## Homo sapiens Protein transport protein Sec23B (SEC23B) (entries 1 to 299 of 897)

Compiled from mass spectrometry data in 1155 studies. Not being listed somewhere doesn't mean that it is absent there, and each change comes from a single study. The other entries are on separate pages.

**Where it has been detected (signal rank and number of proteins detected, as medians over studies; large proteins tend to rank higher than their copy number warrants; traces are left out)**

• NCI-H660 cells: #170 of 9500 (1 study)
• lung microvascular endothelial cells: #140 of 4600 (1 study)
• NCI-H929 cells: #210 of 8500 (1 study)
• JJN-3 cells: #340 of 8400 (1 study)
• RC-K8 cells: #410 of 7800 (1 study)
• lymphoblastoid cells: #290 of 3600 (2 studies, 220 to 360)
• prostate tumor orthograft (Homo sapiens with Mus musculus): #270 of 3000 (1 study)
• Merkel cell carcinoma xenograft tumor (Homo sapiens with Mus musculus): #530 of 11000 (1 study)
• pancreas: #380 of 4500 (5 studies, 240 to 1400)
• exocrine pancreas: #450 of 5800 (2 studies, 380 to 530)
• TEX cells: #490 of 6800 (1 study)
• TT cells: #560 of 8100 (1 study)
• bone marrow plasma cells: #450 of 4900 (2 studies, 390 to 510)
• COR-L24 cells: #600 of 8500 (1 study)
• pancreatic islets: #450 of 4700 (3 studies, 410 to 970)
• MM6 cells: #540 of 5900 (1 study)
• Mono-Mac-6 cells: #550 of 6000 (1 study)
• MCF7-TR cells: #420 of 3100 (1 study)
• WaGa cells (Homo sapiens with Merkel cell polyomavirus): #510 of 4200 (1 study)
• PL-21 cells: #600 of 5700 (1 study)
• SW1463 cells: #750 of 8600 (1 study)
• urothelial cells (Homo sapiens with BK polyomavirus): #710 of 7500 (1 study)
• HFFF2 cells (Homo sapiens with Human betaherpesvirus 5): #680 of 6800 (1 study)
• THP-1 macrophages (Homo sapiens with Vaccinia virus): #710 of 7200 (1 study)
• organotypic epidermis: #690 of 6700 (1 study)
• SCaBER cells: #620 of 5400 (1 study)
• pancreatic neuroendocrine neoplasm: #720 of 7000 (1 study)
• urothelial cells: #750 of 7500 (1 study)
• OCI-Ly1 cells: #780 of 7900 (1 study)
• prostate cancer organoids: #750 of 7100 (1 study)
• PC-3 cells: #690 of 5800 (10 studies, middle half 430 to 810)
• SNU-C5 cells (Homo sapiens with Escherichia coli): #860 of 9100 (1 study)
• hESC-derived organoids: #770 of 7200 (1 study)
• MM.1S cells: #690 of 5600 (8 studies, middle half 600 to 930)
• LM2 cells: #790 of 7400 (1 study)
• lymphoma cell lines: #880 of 9100 (1 study)
• low-grade serous ovarian cancer cells: #540 of 3400 (1 study)
• PeTa cells: #570 of 3700 (1 study)
• MKL-1 cells (Homo sapiens with Merkel cell polyomavirus): #590 of 3900 (1 study)
• SD-1 cells: #720 of 5700 (1 study)
• UT-7 cells: #730 of 5900 (1 study)
• OE33 cells: #650 of 4600 (2 studies, 580 to 710)
• GAMG cells: #800 of 7000 (2 studies, 430 to 1200)
• exocrine pancreas parenchyma: #480 of 2500 (1 study)
• chorionic villi: #380 of 1500 (1 study)
• NCI-H1568 cells: #820 of 7200 (1 study)
• LS180 cells: #1000 of 11000 (1 study)
• mammary epithelial and breast cancer cell lines: #660 of 4300 (1 study)
• cultured cancer cells: #920 of 8300 (1 study)
• trophoblast stem cells: #740 of 5200 (2 studies, 610 to 860)
• SNU-C5 cells: #910 of 8000 (1 study)
• MFM223 and MDA-MB-231 cells: #850 of 6900 (1 study)
• fibroblasts (Homo sapiens with human cytomegalovirus): #840 of 6600 (1 study)
• PC-3 and PC-3M cells: #530 of 2600 (1 study)
• NLF cells: #620 of 3600 (1 study)
• anus: #530 of 2600 (1 study)
• MKN45 cells: #520 of 2400 (1 study)
• NBL-S cells: #660 of 3900 (1 study)
• SH-SY5Y cells: #900 of 7100 (15 studies, middle half 720 to 1100)
• SIG-M5 cells: #810 of 5800 (1 study)
• T2 cells: #730 of 4700 (1 study)
• HMy2.C1R cells: #950 of 7700 (1 study)
• KM12SM cells: #880 of 6700 (1 study)
• naive pluripotent stem cells: #710 of 4300 (1 study)
• urothelial tumoroids: #670 of 3800 (1 study)
• KM12C cells: #890 of 6800 (1 study)
• SK-BR-3 cells: #830 of 5600 (3 studies, 440 to 1700)
• lung tumor: #760 of 4700 (5 studies, 460 to 2000)
• MDA-MB-468 cells: #830 of 5600 (5 studies, 540 to 1100)
• OCI-AML2 cells: #800 of 5200 (2 studies, 730 to 880)
• HBEC3-KT cells: #760 of 4600 (1 study)
• RERF-LC-KJ cells: #640 of 3300 (1 study)
• OECM-1 cells: #920 of 6700 (1 study)
• QH cells: #670 of 3500 (1 study)
• NCI-H292 cells: #870 of 6000 (1 study)
• renal proximal tubular epithelial cells: #980 of 7500 (1 study)
• renal proximal tubular epithelial cells (Homo sapiens with BK polyomavirus): #970 of 7500 (1 study)
• EOL-1 cells: #860 of 5900 (1 study)
• low-density neutrophils: #640 of 3200 (1 study)
• MUTZ-3 cells: #730 of 4200 (1 study)
• SKM-1 cells: #880 of 6000 (1 study)
• OPM-2 cells: #1000 of 8100 (1 study)
• MOLM-13 cells: #800 of 4800 (4 studies, 580 to 1800)
• N/TERT keratinocytes: #790 of 4700 (1 study)
• H9 embryonic stem cells: #780 of 4600 (1 study)
• MCF7 and T47D cells: #1000 of 7400 (1 study)
• OCI-AML5 cells: #890 of 5900 (1 study)
• LNCaP cells: #840 of 5000 (8 studies, middle half 500 to 980)
• SK-MEL-147 cells: #1100 of 8000 (1 study)
• A375R cells: #900 of 5600 (1 study)
• A-498 cells: #890 of 5300 (2 studies, 870 to 920)
• BJ-5ta cells: #980 of 6400 (1 study)
• HEK293T cells (Homo sapiens with Severe acute respiratory syndrome coronavirus 2): #890 of 5200 (1 study)
• 1BR3-hTERT cells: #1100 of 7400 (1 study)
• LP-1 cells: #1100 of 8100 (1 study)
• urothelial tumor cells: #760 of 3700 (1 study)
• SCC13 cells: #830 of 4400 (1 study)
• trophectoderm-like cells: #1200 of 8600 (1 study)
• PLB-985 cells: #970 of 5900 (1 study)
• THP-1 cells (Homo sapiens with Semliki Forest virus): #880 of 4900 (1 study)
• NALM-6 cells: #1100 of 8100 (1 study)
• RPMI-8226 cells: #880 of 4900 (3 studies, 560 to 960)
• MV4-11 cells: #1000 of 6300 (6 studies, 760 to 2200)
• MDA-MB-231-LM2 cells: #950 of 5600 (1 study)
• C1R cells: #600 of 2200 (1 study)
• intestinal epithelial cell monolayers: #950 of 5500 (1 study)
• iPSC-derived microglia: #1000 of 6500 (3 studies, 920 to 1700)
• SK-MEL-239 cells: #880 of 4700 (1 study)
• HD-MB03 cells: #860 of 4300 (2 studies, 520 to 1200)
• vertebra bone marrow: #960 of 5400 (1 study)
• UPMM3 cells: #740 of 3200 (1 study)
• VCaP cells: #1000 of 6300 (2 studies, 830 to 1200)
• SW620 cells: #1100 of 6500 (5 studies, 980 to 2100)
• THP-1 macrophages: #910 of 4800 (9 studies, middle half 780 to 1000)
• NB4 cells: #930 of 4900 (2 studies, 910 to 940)
• Ramos cells: #890 of 4500 (5 studies, 630 to 1100)
• A375 cells: #1000 of 5800 (15 studies, middle half 900 to 1300)
• PSN1 cells: #1300 of 8900 (1 study)
• OCI cells: #720 of 2900 (1 study)
• LM3 cells: #980 of 5300 (1 study)
• MDA-MB-415 cells: #860 of 4000 (1 study)
• induced hepatocytes: #1000 of 5900 (1 study)
• U1 cells (Homo sapiens with Human immunodeficiency virus 1): #1100 of 6400 (1 study)
• CaOV3 cells: #970 of 5000 (1 study)
• colon mucosa: #840 of 3700 (4 studies, 640 to 1100)
• breast tumor: #830 of 3700 (8 studies, middle half 690 to 1100)
• glioblastoma stem cells: #810 of 3400 (1 study)
• JeKo-1 cells: #1000 of 5500 (1 study)
• pancreatic β-like cell spheroids: #670 of 2400 (1 study)
• Flp-In T-REx 293 cells: #1300 of 8300 (1 study)
• NCI-H838 cells: #780 of 3100 (1 study)
• 1411H cells: #630 of 2100 (1 study)
• A431 cells: #1100 of 6200 (4 studies, 960 to 1800)
• 22Rv1 cells: #1000 of 5100 (8 studies, middle half 840 to 1400)
• MOLT-4 cells: #1000 of 5600 (2 studies, 960 to 1100)
• HaCaT cells (Homo sapiens with Human alphaherpesvirus 1): #1100 of 5800 (1 study)
• NCI-H1650 cells: #810 of 3300 (1 study)
• H4 cells: #1000 of 5100 (1 study)
• WPMY-1 cells: #780 of 3100 (1 study)
• BxPC-3 cells: #820 of 3300 (3 studies, 820 to 1600)
• Panc 10.05 cells: #1000 of 5500 (1 study)
• DLD-1 cells: #870 of 3800 (9 studies, middle half 740 to 960)
• placenta barrier model: #1200 of 7000 (1 study)
• melanoma: #1200 of 7300 (3 studies, 1000 to 2800)
• SNU-423 cells: #1200 of 6600 (1 study)
• ovarian tumor: #1200 of 7300 (3 studies, 790 to 2300)
• patient-derived tumoroids: #1200 of 6600 (1 study)
• LS1034 cells: #1300 of 7900 (1 study)
• enteroids: #1100 of 6300 (1 study)
• T-ALL cells: #990 of 4800 (2 studies, 430 to 1600)
• ML-2 cells: #1100 of 5800 (1 study)
• SET-2 cells: #1100 of 5900 (1 study)
• HUVEC-CS cells: #1100 of 5900 (1 study)
• OSU-CLL cells: #420 of 840 (1 study)
• gastric cancer cell lines: #1300 of 7500 (1 study)
• esophagus: #990 of 4600 (4 studies, 710 to 1800)
• RS4;11 cells: #1100 of 5800 (1 study)
• HFE145 cells: #720 of 2400 (1 study)
• Kasumi-1 cells: #980 of 4500 (3 studies, 770 to 1000)
• induced pluripotent stem cells: #1300 of 7300 (18 studies, middle half 980 to 1500)
• MNT-1 cells: #1100 of 5800 (2 studies, 910 to 1300)
• intestine: #750 of 2600 (1 study)
• SK-MEL-2 cells: #1200 of 6600 (1 study)
• HL-60 cells: #1000 of 4600 (6 studies, 520 to 1400)
• pelvis bone marrow: #1100 of 5500 (1 study)
• U251 cells: #1100 of 5400 (3 studies, 970 to 1700)
• CD8+ CAR-T cells: #1200 of 6400 (1 study)
• SW48 cells: #870 of 3400 (1 study)
• kidney cortex: #1200 of 6200 (1 study)
• SK-N-SH cells (Homo sapiens with West Nile virus): #850 of 3200 (1 study)
• THP-1 cells: #1000 of 4400 (20 studies, middle half 640 to 1200)
• giant cell tumor of bone cells: #1300 of 7000 (1 study)
• ME-1 cells: #1100 of 5800 (1 study)
• OVSAHO cells: #1100 of 5000 (1 study)
• D283 Med cells: #1500 of 9600 (1 study)
• BLM cells: #1300 of 7700 (1 study)
• BT-474 cells: #1200 of 5800 (4 studies, 610 to 1900)
• MelJuSo cells: #1100 of 5000 (2 studies, 940 to 1200)
• T cells: #950 of 3900 (6 studies, 840 to 1100)
• HEL92.1.7 cells: #1200 of 5800 (1 study)
• SK-N-SH cells (Homo sapiens with Japanese encephalitis virus): #870 of 3200 (1 study)
• transplanted colon organoids: #1000 of 4700 (1 study)
• honeycomb cyst airway: #910 of 3500 (1 study)
• AGS cells: #1100 of 5300 (3 studies, 1100 to 2100)
• Jurkat cells: #1200 of 5900 (18 studies, middle half 1100 to 1500)
• A431/CCKBR cells: #930 of 3500 (1 study)
• iPSC-derived neuronal cells: #1400 of 7600 (1 study)
• OCI-AML3 cells: #1000 of 4300 (3 studies, 530 to 1200)
• T47D cells: #1000 of 4300 (8 studies, middle half 760 to 1300)
• iPS cells: #910 of 3400 (5 studies, 780 to 2200)
• cancer cell lines: #1300 of 6900 (2 studies, 1200 to 1500)
• EGI-1 cells: #1200 of 5800 (1 study)
• macrophages: #960 of 3600 (2 studies, 630 to 1300)
• SK-MEL-28 cells: #1300 of 7000 (2 studies, 1200 to 1400)
• kidney tubulointerstitium: #1300 of 6800 (1 study)
• BT12 cells: #770 of 2400 (1 study)
• cultured breast cell line: #1300 of 6900 (1 study)
• tumor: #1300 of 6200 (1 study)
• 143B cells: #1100 of 4500 (1 study)
• SCC61 cells: #930 of 3300 (1 study)
• prostate tumor xenograft: #620 of 1500 (1 study)
• BJ fibroblasts: #810 of 2500 (1 study)
• MCF-7 cells: #1100 of 4600 (32 studies, middle half 940 to 1300)
• HEL cells: #1200 of 5500 (1 study)
• JSQ-3 cells: #930 of 3300 (1 study)
• paraganglioma: #960 of 3500 (1 study)
• K562 cells: #1300 of 5900 (24 studies, middle half 990 to 1500)
• SU.86.86 cells: #1500 of 7900 (1 study)
• colon cancer cells: #1300 of 6100 (1 study)
• NT2-D1 cells: #1100 of 4800 (1 study)
• KM12L4a cells: #1200 of 5600 (1 study)
• UM-UC-3 cells: #1100 of 4100 (2 studies, 940 to 1200)
• SK-N-SH cells: #950 of 3300 (1 study)
• ACH-3P cells: #840 of 2600 (1 study)
• activated CD4+ T cells: #970 of 3400 (1 study)
• SK-N-BE(2) cells: #1300 of 6600 (2 studies, 1200 to 1400)
• AC16 cells: #1300 of 6500 (2 studies, 990 to 1700)
• lung adenocarcinoma cells: #1400 of 7100 (2 studies, 1300 to 1500)
• BT-549 cells: #1300 of 5900 (4 studies, 890 to 2600)
• cardiac organoids: #1400 of 6600 (1 study)
• HCCLM3 cells: #1300 of 5800 (1 study)
• metastatic tumor: #760 of 2100 (1 study)
• UPMM2 cells: #920 of 3000 (1 study)
• MOLT-16 cells: #970 of 3400 (1 study)
• SEM cells: #1500 of 8100 (1 study)
• glioblastoma cells: #1400 of 6400 (5 studies, 1300 to 3100)
• NCI-H1975 cells: #1300 of 5500 (2 studies, 860 to 1600)
• KBM-7 cells: #1500 of 7500 (1 study)
• WM239A cells: #1400 of 7200 (1 study)
• SQ20B cells: #970 of 3200 (1 study)
• U937 cells: #1200 of 5400 (6 studies, 930 to 1900)
• endothelial cells: #1100 of 4300 (1 study)
• LN-229 cells: #760 of 2000 (2 studies, 740 to 780)
• Hs 578T cells: #1300 of 5500 (1 study)
• jejunal enteroids: #1400 of 6700 (1 study)
• NUGC-4 cells: #820 of 2300 (1 study)
• CD4+ CAR-T cells: #1200 of 5100 (1 study)
• glioma stem cells: #1400 of 7000 (3 studies, 800 to 2000)
• acute myeloid leukemia cells: #1100 of 4300 (1 study)
• Flp-In 293 cells: #1500 of 7700 (1 study)
• embryonic stem cells: #1500 of 7200 (5 studies, 1100 to 1800)
• skin organoid epidermis: #1500 of 7100 (1 study)
• CD34+ bone marrow cells: #1100 of 4100 (1 study)
• SK-N-BE(2) cells (Homo sapiens with Human alphaherpesvirus 3): #1300 of 5600 (1 study)
• SW480 cells: #1400 of 6700 (8 studies, middle half 1300 to 1800)
• distal colon: #690 of 1600 (1 study)
• placental villi: #990 of 3200 (1 study)
• CD4+ T cells: #1300 of 5200 (4 studies, 770 to 1800)
• placental villi (Homo sapiens with Zika virus): #990 of 3200 (1 study)
• Caki-2 cells: #1000 of 3300 (1 study)
• MCF10A cells: #1300 of 5600 (9 studies, middle half 1100 to 2200)
• bronchial epithelial cells (Homo sapiens with Severe acute respiratory syndrome-related coronavirus): #1300 of 5400 (1 study)
• 2102Ep cells: #990 of 3200 (1 study)
• bile duct: #1200 of 4600 (1 study)
• KG-1a cells: #1400 of 6000 (1 study)
• KM12 cells: #1300 of 5500 (2 studies, 780 to 1800)
• HEK293 Flp-In cells: #1600 of 8400 (1 study)
• 3D bone model: #1000 of 3300 (1 study)
• HFFF-TERT fibroblasts (Homo sapiens with Human betaherpesvirus 5): #1500 of 7000 (2 studies, 1200 to 1800)
• BE(2)-C cells: #1300 of 5400 (2 studies, 1100 to 1600)
• T-REx-293 cells: #1500 of 7100 (2 studies, 1200 to 1800)
• HT-29 cells: #1500 of 7100 (6 studies, 1100 to 2100)
• bronchial epithelial cells (Homo sapiens with Severe acute respiratory syndrome coronavirus 2): #1300 of 5400 (1 study)
• HPB-ALL cells: #1000 of 3200 (1 study)
• RKO cells: #1300 of 5200 (9 studies, middle half 1200 to 1300)
• Ewing sarcoma cells: #1500 of 7300 (1 study)
• colorectal adenoma: #1300 of 5200 (2 studies, 1200 to 1400)
• lung airway cells: #700 of 1500 (1 study)
• ECRF24 cells: #1000 of 3300 (1 study)
• NCH82 cells: #920 of 2600 (1 study)
• Huh7 cells (Homo sapiens with SARS coronavirus): #1500 of 6500 (1 study)
• colon organoids: #1100 of 3300 (3 studies, 910 to 1700)
• OVCAR-3 cells: #1600 of 7300 (3 studies, 1400 to 2000)
• AML cells: #1400 of 5800 (4 studies, 650 to 2200)
• bronchial epithelial cells: #1200 of 4600 (2 studies, 1200 to 1300)
• THP-1 cells (Homo sapiens with Mycobacterium marinum): #1000 of 3100 (1 study)
• Huh7 cells (Homo sapiens with Severe acute respiratory syndrome coronavirus 2): #1400 of 5900 (2 studies, 1000 to 1800)
• embryoid bodies: #1600 of 7200 (1 study)
• A673 cells: #1400 of 5900 (2 studies, 1300 to 1500)
• PEER cells: #1100 of 3400 (1 study)
• small airway: #940 of 2600 (1 study)
• KYSE-270 cells: #1700 of 8300 (1 study)
• peripheral blood AML blasts: #1400 of 5500 (1 study)
• iPSC-derived macrophages: #1200 of 4500 (4 studies, 650 to 2100)
• Panc-1 cells: #1400 of 5900 (7 studies, 1200 to 1600)
• GP2d cells: #1500 of 6200 (1 study)
• H1944 cells: #960 of 2700 (1 study)
• CCRF-CEM cells: #1100 of 3600 (1 study)
• prostate: #940 of 2500 (3 studies, 650 to 1200)
• 1321N1 cells: #1900 of 11000 (1 study)
• colon: #1200 of 4300 (8 studies, middle half 980 to 1500)
• H460 cells: #1300 of 4800 (2 studies, 960 to 1600)
• HCT116 cells: #1400 of 5400 (32 studies, middle half 1000 to 1700)
• LX-2 cells: #1600 of 7300 (2 studies, 1300 to 2000)
• A549 cells (Homo sapiens with Severe acute respiratory syndrome coronavirus 2): #1100 of 3600 (3 studies, 980 to 2100)
• MDA-MB-231 cells: #1300 of 4600 (34 studies, middle half 1100 to 1700)
• bladder cancer cell lines: #1300 of 4900 (1 study)
• NB1 cells: #1700 of 8300 (2 studies, 1200 to 2200)
• KG-1 cells: #1500 of 6000 (1 study)